## NRP1, Neuropilin, Sus scrofa

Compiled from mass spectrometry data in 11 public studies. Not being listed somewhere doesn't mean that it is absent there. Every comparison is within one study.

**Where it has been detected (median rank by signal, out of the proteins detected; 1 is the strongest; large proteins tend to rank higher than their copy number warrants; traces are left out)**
* granulosa cells: #860 of 3100 (1 study)
* blood plasma: #610 of 1000 (1 study)
* lung: #1700 of 6100 (1 study)
* right atrium: #1600 of 5200 (1 study)
* left atrium: #1700 of 5200 (1 study)
* right ventricle: #1700 of 5000 (1 study)
* left ventricle: #1900 of 5000 (1 study)
* lung: #1900 of 4600 (1 study)
* breast: #1500 of 2200 (1 study)
* longissimus dorsi muscle: #2500 of 5100 (1 study)
* heart left ventricle: #2100 of 3500 (1 study)
* anterior pituitary cells: #3100 of 6400 (1 study)
* pancreas: #4300 of 6500 (2 studies, 3700 to 4800)

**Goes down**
* 6 months vs 0 months old, large-body Lijiang pigs, in longissimus dorsi muscle of large-body Lijiang pigs: 1.9-fold (n=3)